Drosophila melanogaster Sdb (SAXO downstream of blistered)

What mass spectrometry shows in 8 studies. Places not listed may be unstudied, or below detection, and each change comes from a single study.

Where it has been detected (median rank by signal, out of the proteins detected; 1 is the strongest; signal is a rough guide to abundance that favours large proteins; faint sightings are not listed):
- testis	rank 740 of 5700 (1 study)
- larva	rank 940 of 5100 (2 studies, 690 to 1200)
- prepupa	rank 1100 of 6900 (1 study)
- midgut	rank 1300 of 2400 (1 study)

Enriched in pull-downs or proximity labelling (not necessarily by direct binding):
- anti-BRP immunoprecipitation vs IgG control [immunoprecipitates from synaptosome preparations of adult Drosophila melanogaster heads]: 190-fold (n=4)
- Shu-FLAG pull-down vs luciferase-FLAG pull-down [anti-FLAG pull-downs from Drosophila melanogaster OSCs expressing Shu-FLAG vs anti-FLAG pull-downs from Drosophila melanogaster OSCs expressing luciferase-FLAG]: quantified only in Shu-FLAG (n=3)
- Cmb:GFP with GFP nanobody-TurboID vs flies without Cmb:GFP [streptavidin pull-downs from testes lysates of Drosophila expressing GFP nanobody-TurboID]: 2.1-fold (n=3)
- SmD3::HA pull-down vs no-tag control [anti-HA pull-downs from wing imaginal discs of third-instar Drosophila melanogaster larvae]: 2.6-fold (n=4)